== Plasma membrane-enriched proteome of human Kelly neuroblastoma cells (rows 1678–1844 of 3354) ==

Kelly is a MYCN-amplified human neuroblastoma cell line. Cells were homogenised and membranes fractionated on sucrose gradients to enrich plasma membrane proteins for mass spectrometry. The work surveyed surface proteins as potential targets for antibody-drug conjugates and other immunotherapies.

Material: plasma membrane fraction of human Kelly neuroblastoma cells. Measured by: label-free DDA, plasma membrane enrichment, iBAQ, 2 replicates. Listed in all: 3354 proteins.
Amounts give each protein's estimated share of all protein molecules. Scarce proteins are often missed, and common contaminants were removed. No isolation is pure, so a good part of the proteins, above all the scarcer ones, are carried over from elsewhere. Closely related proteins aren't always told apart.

1678. CPNE8 (Copine-8)  41 ppm
1679. CKAP5 (Cytoskeleton-associated protein 5)  41 ppm, annotated in: cytoplasm and cytoskeleton
1680. SPC24 (Kinetochore protein Spc24)  41 ppm, annotated in: nucleus and chromosome
1681. ABCB7 (Iron-sulfur clusters transporter ABCB7, mitochondrial)  41 ppm, annotated in: mitochondrion
1682. TRPV2 (Transient receptor potential cation channel subfamily V member 2)  41 ppm, annotated in: cell membrane and cytoplasm
1683. KXD1 (KxDL motif-containing protein 1)  41 ppm, annotated in: lysosome
1684. GSTM3 (Glutathione S-transferase Mu 3)  41 ppm, annotated in: cytoplasm
1685. B4GALT1 (Beta-1,4-galactosyltransferase 1)  41 ppm, annotated in: Golgi and cell membrane
1686. BSCL2 (Seipin)  40 ppm, annotated in: endoplasmic reticulum and lipid droplet
1687. COPA (Coatomer subunit alpha)  40 ppm, annotated in: cytoplasm and Golgi
1688. NUMA1 (Nuclear mitotic apparatus protein 1)  40 ppm, annotated in: nucleus and nucleoplasm
1689. ARPC1A (Actin-related protein 2/3 complex subunit 1A)  40 ppm, annotated in: cytoplasm and cytoskeleton
1690. RUFY1 (RUN and FYVE domain-containing protein 1)  40 ppm, annotated in: early endosome membrane
1691. FAM171A2 (Protein FAM171A2)  40 ppm, annotated in: membrane
1692. SNRPD1 (Small nuclear ribonucleoprotein Sm D1)  40 ppm, found in 1 of 2, annotated in: cytoplasm and cytosol
1693. LHFPL2 (LHFPL tetraspan subfamily member 2 protein)  40 ppm, found in 1 of 2, annotated in: membrane
1694. PDCD10 (Programmed cell death protein 10)  40 ppm, annotated in: cytoplasm and Golgi
1695. PLIN2 (Perilipin-2)  40 ppm, annotated in: membrane and lipid droplet
1696. C1orf21 (Uncharacterized protein C1orf21)  40 ppm
1697. HARS1 (Histidine--tRNA ligase, cytoplasmic)  40 ppm, annotated in: cytoplasm
1698. EIF3J (Eukaryotic translation initiation factor 3 subunit J)  40 ppm, annotated in: cytoplasm
1699. BRK1 (Protein BRICK1)  40 ppm, annotated in: cytoplasm and cytoskeleton
1700. NAGA (Alpha-N-acetylgalactosaminidase)  40 ppm, annotated in: lysosome
1701. PIK3IP1 (Phosphoinositide-3-kinase-interacting protein 1)  40 ppm, annotated in: cell membrane
1702. MFN2 (Mitofusin-2)  40 ppm, annotated in: mitochondrion
1703. PCMT1 (Protein-L-isoaspartate(D-aspartate) O-methyltransferase)  40 ppm, annotated in: cytoplasm and cytosol
1704. RGS4 (Regulator of G-protein signaling 4)  40 ppm
1705. HGS (Hepatocyte growth factor-regulated tyrosine kinase substrate)  40 ppm, annotated in: cytoplasm and early endosome membrane
1706. MRPL23 (Large ribosomal subunit protein uL23m)  40 ppm, found in 1 of 2, annotated in: mitochondrion
1707. SNRPF (Small nuclear ribonucleoprotein F)  39 ppm, annotated in: cytoplasm and cytosol
1708. P2RX3 (P2X purinoceptor 3)  39 ppm, annotated in: cell membrane
1709. GNL3 (Guanine nucleotide-binding protein-like 3)  39 ppm, annotated in: nucleus and nucleolus
1710. SRM (Spermidine synthase)  39 ppm
1711. BAIAP2 (BAR/IMD domain-containing adapter protein 2)  39 ppm, annotated in: cytoplasm and membrane
1712. KPNA4 (Importin subunit alpha-3)  39 ppm, annotated in: cytoplasm and nucleus
1713. NCALD (Neurocalcin-delta)  39 ppm
1714. BORCS7 (BLOC-1-related complex subunit 7)  39 ppm, annotated in: lysosome
1715. DSTN (Destrin)  39 ppm
1716. CERS6 (Ceramide synthase 6)  39 ppm, annotated in: endoplasmic reticulum
1717. NUP43 (Nucleoporin Nup43)  39 ppm, annotated in: chromosome and centromere
1718. PI4K2B (Phosphatidylinositol 4-kinase type 2-beta)  39 ppm, annotated in: cytoplasm and cytosol
1719. TMX3 (Protein disulfide-isomerase TMX3)  39 ppm, annotated in: endoplasmic reticulum
1720. LETMD1 (LETM1 domain-containing protein 1)  39 ppm, annotated in: mitochondrion and nucleus
1721. MAGEA10 (Melanoma-associated antigen 10)  39 ppm, annotated in: nucleus
1722. GABARAP/GABARAPL1 (Gamma-aminobutyric acid receptor-associated protein)  39 ppm, found in 1 of 2, annotated in: cytoplasmic vesicle and autophagosome membrane
1723. PDZD11 (PDZ domain-containing protein 11)  38 ppm, annotated in: secreted and cytoplasm
1724. YARS1 (Tyrosine--tRNA ligase, cytoplasmic)  38 ppm, annotated in: cytoplasm and nucleus
1725. MRPL45 (Large ribosomal subunit protein mL45)  38 ppm, annotated in: mitochondrion
1726. MRPL40 (Large ribosomal subunit protein mL40)  38 ppm, annotated in: mitochondrion
1727. EARS2 (Nondiscriminating glutamyl-tRNA synthetase EARS2, mitochondrial)  38 ppm, annotated in: mitochondrion
1728. MPV17L2 (Mpv17-like protein 2)  38 ppm, annotated in: membrane and mitochondrion
1729. TTLL12 (Tubulin--tyrosine ligase-like protein 12)  38 ppm, annotated in: cytoplasm and midbody
1730. NIPA2 (Magnesium transporter NIPA2)  38 ppm, annotated in: cell membrane and early endosome
1731. MAD2L1 (Mitotic spindle assembly checkpoint protein MAD2A)  38 ppm, annotated in: nucleus and chromosome
1732. MCF2L (Guanine nucleotide exchange factor DBS)  38 ppm, found in 1 of 2, annotated in: cytoplasm and cell membrane
1733. LINGO1 (Leucine-rich repeat and immunoglobulin-like domain-containing nogo receptor-interacting protein 1)  38 ppm, annotated in: cell membrane
1734. TBRG4 (FAST kinase domain-containing protein 4)  38 ppm, annotated in: mitochondrion
1735. EIF3F (Eukaryotic translation initiation factor 3 subunit F)  38 ppm, annotated in: cytoplasm
1736. SNRPB2 (U2 small nuclear ribonucleoprotein B'')  38 ppm, annotated in: nucleus
1737. TMEM184B (Transmembrane protein 184B)  38 ppm, annotated in: membrane
1738. NXN (Nucleoredoxin)  38 ppm, annotated in: cytoplasm and cytosol
1739. CAT (Catalase)  38 ppm, annotated in: peroxisome
1740. ALPL (Alkaline phosphatase, tissue-nonspecific isozyme)  38 ppm, annotated in: cell membrane and extracellular vesicle membrane
1741. CDH11 (Cadherin-11)  38 ppm, annotated in: cell membrane
1742. GLUL (Glutamine synthetase)  38 ppm, annotated in: cytoplasm and cytosol
1743. SYT3 (Synaptotagmin-3)  38 ppm, found in 1 of 2, annotated in: cell membrane and cytoplasmic vesicle
1744. TMEM214 (Transmembrane protein 214)  37 ppm, annotated in: endoplasmic reticulum
1745. SAE1 (SUMO-activating enzyme subunit 1)  37 ppm, annotated in: nucleus
1746. FAM136A (Protein FAM136A)  37 ppm
1747. NECTIN3 (Nectin-3)  37 ppm, annotated in: cell membrane and postsynaptic cell membrane
1748. DAGLB (Diacylglycerol lipase-beta)  37 ppm, annotated in: cell membrane
1749. XXYLT1 (Xyloside xylosyltransferase 1)  37 ppm, annotated in: endoplasmic reticulum
1750. SEC24C (Protein transport protein Sec24C)  37 ppm, annotated in: cytoplasmic vesicle and copii-coated vesicle membrane
1751. PMF1 (Polyamine-modulated factor 1)  37 ppm, found in 1 of 2, annotated in: nucleus and chromosome
1752. BTN2A1 (Butyrophilin subfamily 2 member A1)  37 ppm, annotated in: membrane
1753. COX11 (Cytochrome c oxidase assembly protein COX11, mitochondrial)  37 ppm, found in 1 of 2, annotated in: mitochondrion
1754. DENND4A (C-myc promoter-binding protein)  37 ppm, found in 1 of 2, annotated in: nucleus
1755. TMEM263 (Transmembrane protein 263)  37 ppm, found in 1 of 2, annotated in: membrane
1756. LYPLA1 (Acyl-protein thioesterase 1)  37 ppm, annotated in: cytoplasm and cell membrane
1757. SDC2 (Syndecan-2)  37 ppm, annotated in: membrane
1758. DDX47 (Probable ATP-dependent RNA helicase DDX47)  36 ppm, annotated in: nucleus and nucleolus
1759. DAP3 (Small ribosomal subunit protein mS29)  36 ppm, annotated in: mitochondrion
1760. TNPO3 (Transportin-3)  36 ppm, annotated in: nucleus and cytoplasm
1761. PSMC2 (26S proteasome regulatory subunit 7)  36 ppm, annotated in: cytoplasm
1762. TPP1 (Tripeptidyl-peptidase 1)  36 ppm, annotated in: lysosome and melanosome
1763. EIF4G1 (Eukaryotic translation initiation factor 4 gamma 1)  36 ppm, annotated in: cytoplasm and nucleus
1764. CD74 (HLA class II histocompatibility antigen gamma chain)  36 ppm, annotated in: cell membrane and endoplasmic reticulum
1765. ARL1 (ADP-ribosylation factor-like protein 1)  36 ppm, annotated in: Golgi and membrane
1766. PSME2 (Proteasome activator complex subunit 2)  36 ppm
1767. BLVRA (Biliverdin reductase A)  36 ppm, annotated in: cytoplasm and cytosol
1768. HDAC2 (Histone deacetylase 2)  36 ppm, annotated in: nucleus and cytoplasm
1769. TMEM65 (Transmembrane protein 65)  36 ppm, annotated in: cell membrane and mitochondrion
1770. MTFR1L (Mitochondrial fission regulator 1-like)  36 ppm, annotated in: mitochondrion
1771. UBAC2 (Ubiquitin-associated domain-containing protein 2)  36 ppm, annotated in: endoplasmic reticulum
1772. DLL3 (Delta-like protein 3)  36 ppm, annotated in: membrane
1773. PDAP1 (28 kDa heat- and acid-stable phosphoprotein)  36 ppm
1774. OGDH (2-oxoglutarate dehydrogenase complex component E1)  35 ppm, annotated in: mitochondrion and nucleus
1775. AP1S1 (AP-1 complex subunit sigma-1A)  35 ppm, annotated in: Golgi and cytoplasmic vesicle membrane
1776. ANXA7 (Annexin A7)  35 ppm
1777. SNX1 (Sorting nexin-1)  35 ppm, annotated in: endosome membrane and Golgi
1778. LSM8 (U6 snRNA-associated Sm-like protein LSm8)  35 ppm, annotated in: nucleus
1779. TOMM34 (Mitochondrial import receptor subunit TOM34)  35 ppm, annotated in: cytoplasm and mitochondrion
1780. BAG6 (Large proline-rich protein BAG6)  35 ppm, annotated in: cytoplasm and cytosol
1781. AGPAT4 (1-acyl-sn-glycerol-3-phosphate acyltransferase delta)  35 ppm, annotated in: endoplasmic reticulum
1782. FRK (Tyrosine-protein kinase FRK)  35 ppm, found in 1 of 2, annotated in: cytoplasm and nucleus
1783. NUS1 (Dehydrodolichyl diphosphate synthase complex subunit NUS1)  35 ppm, annotated in: endoplasmic reticulum
1784. GHITM (Growth hormone-inducible transmembrane protein)  35 ppm, found in 1 of 2, annotated in: mitochondrion
1785. FHL1 (Four and a half LIM domains protein 1)  35 ppm, annotated in: cytoplasm and nucleus
1786. PARL (Presenilin-associated rhomboid-like protein, mitochondrial)  35 ppm, annotated in: mitochondrion and nucleus
1787. CEPT1 (Choline/ethanolaminephosphotransferase 1)  35 ppm, annotated in: endoplasmic reticulum and nucleus
1788. FUNDC1 (FUN14 domain-containing protein 1)  35 ppm, annotated in: mitochondrion
1789. ATG9A (Autophagy-related protein 9A)  35 ppm, annotated in: preautophagosomal structure membrane and cytoplasmic vesicle
1790. SEC23B (Protein transport protein Sec23B)  35 ppm, annotated in: cytoplasmic vesicle and copii-coated vesicle membrane
1791. MRPS10 (Small ribosomal subunit protein uS10m)  34 ppm, annotated in: mitochondrion
1792. KIF5B (Kinesin-1 heavy chain)  34 ppm, annotated in: cytoplasm and cytoskeleton
1793. PDF (Peptide deformylase, mitochondrial)  34 ppm, annotated in: mitochondrion
1794. SUB1 (Activated RNA polymerase II transcriptional coactivator p15)  34 ppm, found in 1 of 2, annotated in: nucleus
1795. ACOX1 (Peroxisomal acyl-coenzyme A oxidase 1)  34 ppm, annotated in: peroxisome
1796. TMEM126B (Complex I assembly factor TMEM126B, mitochondrial)  34 ppm, annotated in: mitochondrion
1797. GCN1 (Stalled ribosome sensor GCN1)  34 ppm, annotated in: cytoplasm
1798. CDC5L (Cell division cycle 5-like protein)  34 ppm, annotated in: nucleus and cytoplasm
1799. TFB1M (Dimethyladenosine transferase 1, mitochondrial)  34 ppm, found in 1 of 2, annotated in: mitochondrion
1800. SEL1L (Protein sel-1 homolog 1)  34 ppm, annotated in: endoplasmic reticulum
1801. EXD2 (Exonuclease 3'-5' domain-containing protein 2)  34 ppm, annotated in: mitochondrion and nucleus
1802. CCZ1/CCZ1B (Vacuolar fusion protein CCZ1 homolog)  34 ppm, annotated in: lysosome
1803. DYNLT1 (Dynein light chain Tctex-type 1)  34 ppm, annotated in: Golgi and cytoplasm
1804. MFSD14A (Hippocampus abundant transcript 1 protein)  34 ppm, annotated in: membrane
1805. MRPL38 (Large ribosomal subunit protein mL38)  34 ppm, annotated in: mitochondrion
1806. EWSR1 (RNA-binding protein EWS)  34 ppm, annotated in: nucleus and cytoplasm
1807. EXOSC2 (Exosome complex component RRP4)  34 ppm, annotated in: cytoplasm and nucleus
1808. PGAP1 (GPI inositol-deacylase)  34 ppm, annotated in: endoplasmic reticulum
1809. MLF2 (Myeloid leukemia factor 2)  34 ppm, annotated in: cytoplasm and nucleus
1810. CD2AP (CD2-associated protein)  34 ppm, found in 1 of 2, annotated in: cytoplasm and cytoskeleton
1811. COPB1 (Coatomer subunit beta)  34 ppm, annotated in: cytoplasm and Golgi
1812. RRM2 (Ribonucleoside-diphosphate reductase subunit M2)  34 ppm, annotated in: cytoplasm and nucleus
1813. PAK2 (Serine/threonine-protein kinase PAK 2)  34 ppm, annotated in: cytoplasm and nucleus
1814. OSBPL3 (Oxysterol-binding protein-related protein 3)  33 ppm, annotated in: endoplasmic reticulum and cytoplasm
1815. LMBR1 (Limb region 1 protein homolog)  33 ppm, annotated in: membrane
1816. NDUFV3 (NADH dehydrogenase [ubiquinone] flavoprotein 3, mitochondrial)  33 ppm, annotated in: mitochondrion
1817. RPS4Y1 (Small ribosomal subunit protein eS4, Y isoform 1)  33 ppm, found in 1 of 2
1818. SPG7 (Mitochondrial inner membrane m-AAA protease component paraplegin)  33 ppm, annotated in: mitochondrion
1819. ZDHHC4 (Palmitoyltransferase ZDHHC4)  33 ppm, annotated in: endoplasmic reticulum and Golgi
1820. GK/GK3 (Glycerol kinase)  33 ppm, annotated in: mitochondrion and nucleus
1821. NAALAD2 (N-acetylated-alpha-linked acidic dipeptidase 2)  33 ppm, annotated in: cell membrane
1822. EIF3C/EIF3CL (Eukaryotic translation initiation factor 3 subunit C)  33 ppm, annotated in: cytoplasm
1823. ASNS (Asparagine synthetase [glutamine-hydrolyzing])  33 ppm
1824. RRP1 (Ribosomal RNA processing protein 1 homolog A)  33 ppm, annotated in: nucleus and nucleolus
1825. ALG2 (Alpha-1,3/1,6-mannosyltransferase ALG2)  33 ppm, annotated in: endoplasmic reticulum
1826. MFN1 (Mitofusin-1)  33 ppm, annotated in: mitochondrion and cytoplasm
1827. EIF3L (Eukaryotic translation initiation factor 3 subunit L)  33 ppm, annotated in: cytoplasm
1828. TUBG1/TUBG2 (Tubulin gamma-1 chain)  33 ppm, annotated in: cytoplasm and cytoskeleton
1829. ECHS1 (Enoyl-CoA hydratase, mitochondrial)  33 ppm, annotated in: mitochondrion
1830. HEATR3 (HEAT repeat-containing protein 3)  33 ppm, found in 1 of 2
1831. GADD45GIP1 (Large ribosomal subunit protein mL64)  33 ppm, annotated in: mitochondrion and nucleus
1832. SRP68 (Signal recognition particle subunit SRP68)  33 ppm, annotated in: cytoplasm and nucleus
1833. QPCTL (Glutaminyl-peptide cyclotransferase-like protein)  33 ppm, annotated in: Golgi
1834. SLC20A2 (Sodium-dependent phosphate transporter 2)  33 ppm, annotated in: cell membrane and apical cell membrane
1835. SLC16A10 (Monocarboxylate transporter 10)  32 ppm, annotated in: cell membrane and basolateral cell membrane
1836. DNAJC9 (DnaJ homolog subfamily C member 9)  32 ppm, annotated in: nucleus and cytoplasm
1837. SQSTM1 (Sequestosome-1)  32 ppm, annotated in: cytoplasmic vesicle and autophagosome
1838. SLC19A1 (Reduced folate transporter)  32 ppm, annotated in: cell membrane and apical cell membrane
1839. RBM39 (RNA-binding protein 39)  32 ppm, annotated in: nucleus
1840. ARCN1 (Coatomer subunit delta)  32 ppm, annotated in: cytoplasm and Golgi
1841. FRS2 (Fibroblast growth factor receptor substrate 2)  32 ppm, annotated in: endomembrane system
1842. TUBB6 (Tubulin beta-6 chain)  32 ppm, annotated in: cytoplasm and cytoskeleton
1843. ACOT7 (Cytosolic acyl coenzyme A thioester hydrolase)  32 ppm, annotated in: cytoplasm and cytosol
1844. DAG1 (Dystroglycan 1)  32 ppm, annotated in: secreted and extracellular space